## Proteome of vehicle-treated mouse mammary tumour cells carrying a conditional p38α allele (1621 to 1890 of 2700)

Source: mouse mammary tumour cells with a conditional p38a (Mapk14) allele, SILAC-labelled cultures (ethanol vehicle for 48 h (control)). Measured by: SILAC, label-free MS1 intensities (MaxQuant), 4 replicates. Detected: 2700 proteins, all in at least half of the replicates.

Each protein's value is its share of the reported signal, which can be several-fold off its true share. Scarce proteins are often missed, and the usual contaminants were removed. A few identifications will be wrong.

Protein DDI1 homolog 2 (Ddi2): 23 ppm; NADH dehydrogenase [ubiquinone] 1 alpha subcomplex subunit 8 (Ndufa8): 23 ppm; Fumarylacetoacetase (Fah): 23 ppm; Quinone oxidoreductase (Cryz): 23 ppm; Steroid receptor RNA activator 1 (Sra1): 23 ppm; START domain-containing protein 10 (Stard10): 23 ppm; RNA-binding protein 27 (Rbm27): 23 ppm; Proteasome adapter and scaffold protein ECM29 (Ecpas): 23 ppm; Charged multivesicular body protein 2a (Chmp2a): 23 ppm; Protein RRP5 homolog (Pdcd11): 23 ppm; Glyoxylate reductase/hydroxypyruvate reductase (Grhpr): 23 ppm; Protein argonaute-2 (Ago2): 23 ppm; 7-methylguanosine phosphate-specific 5'-nucleotidase (Nt5c3b): 23 ppm; Coiled-coil domain-containing protein 124 (Ccdc124): 23 ppm; Caveolae-associated protein 2 (Cavin2): 23 ppm; Unconventional myosin-Ib (Myo1b): 23 ppm; Queuine tRNA-ribosyltransferase accessory subunit 2 (Qtrt2): 22 ppm; Rabankyrin-5 (Ankfy1): 22 ppm; Transcriptional regulator QRICH1 (Qrich1): 22 ppm; Transmembrane protein 263 (Tmem263): 22 ppm; Protein PRRC2A (Prrc2a): 22 ppm; Striatin (Strn): 22 ppm; Glucosidase 2 subunit beta (Prkcsh): 22 ppm; Threonylcarbamoyl-AMP synthase (Yrdc): 22 ppm; Interferon-induced 35 kDa protein homolog (Ifi35): 22 ppm; Protein transport protein Sec23A (Sec23a): 22 ppm; Dynein light chain Tctex-type 3 (Dynlt3): 22 ppm; Ribosomal RNA small subunit methyltransferase NEP1 (Emg1): 22 ppm; AP2-associated protein kinase 1 (Aak1): 22 ppm; CCN family member 1 (Ccn1): 22 ppm.
Ubiquitin-protein ligase E3A (Ube3a): 22 ppm; Alkyldihydroxyacetonephosphate synthase, peroxisomal (Agps): 22 ppm; H/ACA ribonucleoprotein complex non-core subunit NAF1 (Naf1): 22 ppm; ATR-interacting protein (Atrip): 22 ppm; GA-binding protein alpha chain (Gabpa): 22 ppm; F-actin-uncapping protein LRRC16A (Carmil1): 22 ppm; DNA-directed RNA polymerase II subunit RPB3 (Polr2c): 22 ppm; Heat shock 70 kDa protein 14 (Hspa14): 22 ppm; Ubiquitin-conjugating enzyme E2 variant 2 (Ube2v2): 22 ppm; Uridine-cytidine kinase 2 (Uck2): 22 ppm; Myotubularin-related protein 10 (Mtmr10): 21 ppm; Peptidyl-prolyl cis-trans isomerase G (Ppig): 21 ppm; DNA mismatch repair protein Msh6 (Msh6): 21 ppm; Pre-mRNA-splicing regulator WTAP (Wtap): 21 ppm; Vacuolar protein sorting-associated protein 37C (Vps37c): 21 ppm; Nuclear transcription factor Y subunit beta (Nfyb): 21 ppm; Signal recognition particle 14 kDa protein (Srp14): 21 ppm; GTPase-activating protein and VPS9 domain-containing protein 1 (Gapvd1): 21 ppm; U6 snRNA-associated Sm-like protein LSm7 (Lsm7): 21 ppm; Heme-binding protein 2 (Hebp2): 21 ppm; SEC23-interacting protein (Sec23ip): 21 ppm; Electron transfer flavoprotein subunit beta (Etfb): 21 ppm; Serine protease HTRA2, mitochondrial (Htra2): 21 ppm; Interferon-induced transmembrane protein 3 (Ifitm3): 21 ppm; Kelch domain-containing protein 4 (Klhdc4): 21 ppm; Replication factor C subunit 3 (Rfc3): 21 ppm; Kinesin light chain 3 (Klc3): 21 ppm; Isocitrate dehydrogenase [NAD] subunit alpha, mitochondrial (Idh3a): 21 ppm; Ribosome production factor 2 homolog (Rpf2): 21 ppm; 14 kDa phosphohistidine phosphatase (Phpt1): 21 ppm.
Adaptin ear-binding coat-associated protein 1 (Necap1): 21 ppm; Protein KRI1 homolog (Kri1): 21 ppm; Thrombospondin-1 (Thbs1): 21 ppm; p21-activated protein kinase-interacting protein 1 (Pak1ip1): 21 ppm; BolA-like protein 1 (Bola1): 21 ppm; UBX domain-containing protein 7 (Ubxn7): 21 ppm; Apoptosis-enhancing nuclease (Aen): 21 ppm; Tyrosine-protein kinase Fer (Fer): 20 ppm; Dual specificity mitogen-activated protein kinase kinase 3 (Map2k3): 20 ppm; Tetratricopeptide repeat protein 39B (Ttc39b): 20 ppm; Reticulocalbin-2 (Rcn2): 20 ppm; Multivesicular body subunit 12A (Mvb12a): 20 ppm; Pre-mRNA-splicing factor 38A (Prpf38a): 20 ppm; RNA-binding protein Ro60 (RO60): 20 ppm; Pre-mRNA-processing factor 6 (Prpf6): 20 ppm; Solute carrier family 25 member 3 (Slc25a3): 20 ppm; Cell cycle and apoptosis regulator protein 2 (Ccar2): 20 ppm; All-trans-retinol dehydrogenase [NAD(+)] ADH7 (Adh7): 20 ppm; BRISC and BRCA1-A complex member 1 (Babam1): 20 ppm; UDP-N-acetylhexosamine pyrophosphorylase-like protein 1 (Uap1l1): 20 ppm; Reticulon-4 (Rtn4): 20 ppm; Glutathione peroxidase 1 (Gpx1): 20 ppm; CCR4-NOT transcription complex subunit 2 (Cnot2): 20 ppm; Spliceosome-associated protein CWC15 homolog (Cwc15): 20 ppm; Spermine synthase (Sms): 20 ppm; DNA-directed RNA polymerase II subunit RPB9 (Polr2i): 20 ppm; Elongation factor-like GTPase 1 (Efl1): 20 ppm; Nucleoporin SEH1 (Seh1l): 20 ppm; Dystrophin (Dmd): 20 ppm; Ubiquitin-conjugating enzyme E2 G1 (Ube2g1): 20 ppm.
NIF3-like protein 1 (Nif3l1): 20 ppm; Tubulin-specific chaperone C (Tbcc): 20 ppm; Ribosome biogenesis protein NSA2 homolog (Nsa2): 20 ppm; Oligoribonuclease, mitochondrial (Rexo2): 20 ppm; Glutaredoxin-1 (Glrx): 20 ppm; Protein archease (Zbtb8os): 20 ppm; E3 ubiquitin-protein ligase RNF213 (Rnf213): 20 ppm; Zinc finger CCCH domain-containing protein 4 (Zc3h4): 20 ppm; PALM2-AKAP2 fusion protein (Pakap): 20 ppm; Peptidyl-prolyl cis-trans isomerase-like 3 (Ppil3): 20 ppm; mRNA decay activator protein ZFP36L2 (Zfp36l2): 20 ppm; Translation initiation factor eIF2 assembly protein (Cdc123): 20 ppm; EH domain-containing protein 4 (Ehd4): 20 ppm; Glycolipid transfer protein (Gltp): 20 ppm; Synaptobrevin homolog YKT6 (Ykt6): 20 ppm; RNA-binding protein 15 (Rbm15): 20 ppm; Transcription initiation factor TFIID subunit 10 (Taf10): 20 ppm; COMM domain-containing protein 2 (Commd2): 20 ppm; Ubiquitin-like modifier-activating enzyme 5 (Uba5): 20 ppm; Deoxynucleotidyltransferase terminal-interacting protein 2 (Dnttip2): 19 ppm; Kinesin-like protein KIF11 (Kif11): 19 ppm; DnaJ homolog subfamily B member 11 (Dnajb11): 19 ppm; E3 ubiquitin-protein ligase BRE1B (Rnf40): 19 ppm; Adipose-secreted signaling protein (Adissp): 19 ppm; RING-box protein 2 (Rnf7): 19 ppm; Armadillo-like helical domain-containing protein 3 (Armh3): 19 ppm; Lariat debranching enzyme (Dbr1): 19 ppm; Ras-related C3 botulinum toxin substrate 1 (Rac1/Rac2/Rac3): 19 ppm; N-alpha-acetyltransferase 25, NatB auxiliary subunit (Naa25): 19 ppm; Ras-related protein Rab-1B (Rab1b): 19 ppm.
Unconventional myosin-Ie (Myo1e): 19 ppm; Vacuolar-sorting protein SNF8 (Snf8): 19 ppm; Phosphatidylinositol 5-phosphate 4-kinase type-2 gamma (Pip4k2c): 19 ppm; RNA-binding protein PNO1 (Pno1): 19 ppm; Bcl2-associated agonist of cell death (Bad): 19 ppm; Transforming acidic coiled-coil-containing protein 2 (Tacc2): 19 ppm; Periodic tryptophan protein 2 homolog (Pwp2): 19 ppm; CCR4-NOT transcription complex subunit 1 (Cnot1): 19 ppm; Protein Hook homolog 3 (Hook3): 19 ppm; Pleckstrin homology domain-containing family G member 3 (Plekhg3): 19 ppm; DET1- and DDB1-associated protein 1 (Dda1): 19 ppm; Ribosomal biogenesis protein LAS1L (Las1l): 19 ppm; DNA-directed RNA polymerase II subunit RPB4 (Polr2d): 19 ppm; Protein LTV1 homolog (Ltv1): 19 ppm; Actin-related protein 10 (Actr10): 19 ppm; Ubiquitin-like protein 4A (Ubl4a): 19 ppm; CD81 antigen (Cd81): 19 ppm; E3 ubiquitin-protein ligase NEDD4-like (Nedd4l): 18 ppm; Bis(5'-nucleosyl)-tetraphosphatase [asymmetrical] (Nudt2): 18 ppm; Zinc finger CCHC domain-containing protein 8 (Zcchc8): 18 ppm; Peroxisomal ATPase PEX1 (Pex1): 18 ppm; DNA (cytosine-5)-methyltransferase 1 (Dnmt1): 18 ppm; cAMP-dependent protein kinase type II-beta regulatory subunit (Prkar2b): 18 ppm; N-myc-interactor (Nmi): 18 ppm; Nucleolar protein 10 (Nol10): 18 ppm; Notchless protein homolog 1 (Nle1): 18 ppm; Protein NYNRIN (Nynrin): 18 ppm; Nuclear receptor-binding protein (Nrbp1): 18 ppm; Histone-lysine N-methyltransferase EZH2 (Ezh2): 18 ppm; PHD finger protein 6 (Phf6): 18 ppm.
Hepatoma-derived growth factor-related protein 2 (Hdgfl2): 18 ppm; MICOS complex subunit Mic25 (Chchd6): 18 ppm; Calcium/calmodulin-dependent protein kinase type II subunit delta (Camk2d): 18 ppm; Elongator complex protein 2 (Elp2): 18 ppm; Nuclear receptor corepressor 1 (Ncor1): 18 ppm; Golgi-associated PDZ and coiled-coil motif-containing protein (Gopc): 18 ppm; Protein VAC14 homolog (Vac14): 18 ppm; Acylphosphatase-1 (Acyp1): 18 ppm; Neuroguidin (Ngdn): 18 ppm; Protein kinase C and casein kinase II substrate protein 3 (Pacsin3): 18 ppm; Signal transducer and transcription activator 6 (Stat6): 18 ppm; Nuclear pore complex protein Nup85 (Nup85): 18 ppm; Scaffold protein ILK (Ilk): 18 ppm; Cytosolic Fe-S cluster assembly factor NUBP2 (Nubp2): 18 ppm; Uncharacterized protein C11orf98 homolog (Q9D937): 18 ppm; Triokinase/FMN cyclase (Tkfc): 18 ppm; Polyadenylate-binding protein-interacting protein 1 (Paip1): 18 ppm; NF-kappa-B essential modulator (Ikbkg): 18 ppm; ADP-ribosylhydrolase ARH3 (Adprs): 18 ppm; U3 small nucleolar RNA-associated protein 15 homolog (Utp15): 18 ppm; Rhotekin (Rtkn): 17 ppm; Partitioning defective 6 homolog beta (Pard6b): 17 ppm; Golgi phosphoprotein 3 (Golph3): 17 ppm; Coactosin-like protein (Cotl1): 17 ppm; YTH domain-containing family protein 1 (Ythdf1): 17 ppm; Peroxisomal biogenesis factor 19 (Pex19): 17 ppm; BAG family molecular chaperone regulator 2 (Bag2): 17 ppm; Serine/threonine-protein phosphatase 2A 56 kDa regulatory subunit alpha isoform (Ppp2r5a): 17 ppm; Pseudouridylate synthase 7 homolog (Pus7): 17 ppm; N-terminal Xaa-Pro-Lys N-methyltransferase 1 (Ntmt1): 17 ppm.
Set1/Ash2 histone methyltransferase complex subunit ASH2 (Ash2l): 17 ppm; Phosphorylated adapter RNA export protein (Phax): 17 ppm; Protein farnesyltransferase/geranylgeranyltransferase type-1 subunit alpha (Fnta): 17 ppm; E3 ubiquitin-protein ligase TRIM56 (Trim56): 17 ppm; Ribosomal RNA-processing protein 7 homolog A (Rrp7a): 17 ppm; Thioredoxin domain-containing protein 9 (Txndc9): 17 ppm; Peptidyl-prolyl cis-trans isomerase H (Ppih): 17 ppm; tRNA (guanine(6)-N(2))-methyltransferase THUMP3 (Thumpd3): 17 ppm; Nuclear receptor coactivator 5 (Ncoa5): 17 ppm; Exosome complex component RRP40 (Exosc3): 17 ppm; Cyclin-dependent kinase 7 (Cdk7): 17 ppm; AP-1 complex subunit mu-2 (Ap1m2): 17 ppm; E3 ubiquitin-protein ligase CHIP (Stub1): 17 ppm; H/ACA ribonucleoprotein complex subunit 1 (Gar1): 17 ppm; Phosphomevalonate kinase (Pmvk): 17 ppm; ADP-ribosylation factor 5 (Arf5): 17 ppm; Eukaryotic translation initiation factor 4E-binding protein 1 (Eif4ebp1): 17 ppm; Histone chaperone ASF1A (Asf1a): 17 ppm; E3 ubiquitin-protein ligase UBR4 (Ubr4): 17 ppm; Dynein axonemal heavy chain 8 (Dnah8): 17 ppm; Serine/threonine-protein kinase Nek7 (Nek7): 16 ppm; Porphobilinogen deaminase (Hmbs): 16 ppm; ADP/ATP translocase 2 (Slc25a5): 16 ppm; Serine/threonine-protein kinase MRCK gamma (Cdc42bpg): 16 ppm; Metaxin-2 (Mtx2): 16 ppm; tRNA-splicing endonuclease subunit Sen34 (Tsen34): 16 ppm; Acetyl-CoA carboxylase 1 (Acaca): 16 ppm; Cytochrome c oxidase assembly factor 6 homolog (Coa6): 16 ppm; COMM domain-containing protein 9 (Commd9): 16 ppm; Glucosamine 6-phosphate N-acetyltransferase (Gnpnat1): 16 ppm.
Transforming protein RhoA (Rhoa): 16 ppm; Elongation factor Tu, mitochondrial (Tufm): 16 ppm; Lysosome-associated membrane glycoprotein 1 (Lamp1): 16 ppm; Phostensin (Ppp1r18): 16 ppm; ATP-dependent (S)-NAD(P)H-hydrate dehydratase (Naxd): 16 ppm; Protein PALS2 (Pals2): 16 ppm; Envoplakin (Evpl): 16 ppm; Thymidylate synthase (Tyms): 16 ppm; Supervillin (Svil): 16 ppm; Protein FRG1 (Frg1): 16 ppm; H/ACA ribonucleoprotein complex subunit 3 (Nop10): 16 ppm; Probable cytosolic iron-sulfur protein assembly protein CIAO1 (Ciao1): 16 ppm; Transportin-2 (Tnpo2): 16 ppm; Cleavage and polyadenylation specificity factor subunit 4 (Cpsf4): 16 ppm; RNA polymerase II subunit A C-terminal domain phosphatase SSU72 (Ssu72): 16 ppm; Exosome complex component RRP45 (Exosc9): 16 ppm; 26S proteasome non-ATPase regulatory subunit 10 (Psmd10): 16 ppm; Cyclin-A2 (Ccna2): 16 ppm; Protein LLP homolog (Llph): 16 ppm; tRNA-splicing endonuclease subunit Sen15 (Tsen15): 16 ppm; Mannose-6-phosphate isomerase (Mpi): 16 ppm; Basigin (Bsg): 16 ppm; Serine/threonine-protein kinase PAK 1 (Pak1): 16 ppm; Beta-parvin (Parvb): 16 ppm; WD repeat-containing protein 26 (Wdr26): 16 ppm; Peroxisomal carnitine O-octanoyltransferase (Crot): 16 ppm; Rho GTPase-activating protein 10 (Arhgap10): 16 ppm; Protein LSM14 homolog B (Lsm14b): 16 ppm; Zinc finger CCCH domain-containing protein 11A (Zc3h11a): 15 ppm; Short coiled-coil protein (Scoc): 15 ppm.
Bifunctional UDP-N-acetylglucosamine 2-epimerase/N-acetylmannosamine kinase (Gne): 15 ppm; Small COPII coat GTPase SAR1B (Sar1b): 15 ppm; Cleavage and polyadenylation specificity factor subunit 3 (Cpsf3): 15 ppm; Transmembrane emp24 domain-containing protein 10 (Tmed10): 15 ppm; RNA-binding protein 42 (Rbm42): 15 ppm; Long-chain-fatty-acid--CoA ligase 4 (Acsl4): 15 ppm; Coiled-coil domain-containing protein 12 (Ccdc12): 15 ppm; Homer protein homolog 3 (Homer3): 15 ppm; Leucine-rich repeat-containing protein 58 (Lrrc58): 15 ppm; DNA repair protein SWI5 homolog (Swi5): 15 ppm; Tetratricopeptide repeat protein 9C (Ttc9c): 15 ppm; FAS-associated death domain protein (Fadd): 15 ppm; Something about silencing protein 10 (Utp3): 15 ppm; Deoxyribose-phosphate aldolase (Dera): 15 ppm; Ribosome biogenesis protein BRX1 homolog (Brix1): 15 ppm; Nucleolar protein 14 (Nop14): 15 ppm; dCTP pyrophosphatase 1 (Dctpp1): 15 ppm; Pre-mRNA-splicing factor 38B (Prpf38b): 15 ppm; Bystin (Bysl): 15 ppm; DNA polymerase zeta catalytic subunit (Rev3l): 15 ppm; DNA repair protein RAD51 homolog 1 (Rad51): 15 ppm; Synaptosomal-associated protein 29 (Snap29): 15 ppm; Sterile alpha motif domain-containing protein 12 (Samd12): 15 ppm; Cytotoxic granule associated RNA binding protein TIA1 (Tia1): 15 ppm; COX assembly mitochondrial protein homolog (Cmc1): 15 ppm; Cyclin-dependent kinase inhibitor 1 (Cdkn1a): 15 ppm; Triple functional domain protein (Trio): 15 ppm; Zinc finger CCCH domain-containing protein 14 (Zc3h14): 14 ppm; RWD domain-containing protein 4 (Rwdd4): 14 ppm; Cyclin-T1 (Ccnt1): 14 ppm.